**LOC100782857 (Pyrophosphate--fructose 6-phosphate 1-phosphotransferase subunit beta) in Glycine max**

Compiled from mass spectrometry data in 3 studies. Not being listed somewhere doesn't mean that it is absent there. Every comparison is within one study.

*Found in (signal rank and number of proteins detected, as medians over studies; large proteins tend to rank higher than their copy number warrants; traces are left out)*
- root — rank 840 of 5500 (1 study)
- radicle — rank 790 of 3100 (1 study)
- miso (microbial community with Glycine max) — rank 550 of 1200 (1 study)
- tofu — rank 610 of 1300 (1 study)